# Gallus gallus ACAD11 Acyl-CoA dehydrogenase family member 11 [Q5ZHT1]

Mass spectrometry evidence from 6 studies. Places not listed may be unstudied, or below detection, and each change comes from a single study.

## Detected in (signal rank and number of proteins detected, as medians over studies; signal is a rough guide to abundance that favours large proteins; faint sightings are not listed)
  liver  no. 460 of 3300 (2 studies, 380 to 540)
  chondrogenic micromass culture  no. 3100 of 5900 (1 study)
  DT40 cells  no. 3200 of 6100 (1 study)
  brain  no. 4300 of 6300 (1 study)

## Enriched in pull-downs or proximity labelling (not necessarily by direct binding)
  anti-GFP pull-down of PCM1-GFP vs IgG control pull-down, in STIL knockout cells [pull-downs of centriolar satellites from sucrose gradient fractions of chicken STIL knockout DT40 cells expressing PCM1-GFP]: quantified only in anti-GFP PCM1 (n=4)
  anti-GFP pull-down of PCM1-GFP vs IgG control pull-down, in CEP152 knockout cells [pull-downs of centriolar satellites from sucrose gradient fractions of chicken CEP152 knockout DT40 cells expressing PCM1-GFP]: quantified only in anti-GFP PCM1 (n=3)

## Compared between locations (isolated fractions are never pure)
  migrasomes (collagen) vs cell body [Gallus gallus embryo cells]: 2.2-fold higher (n=3)
  migrasomes (trypsin) vs cell body [Gallus gallus embryo cells]: 2.3-fold higher (n=2)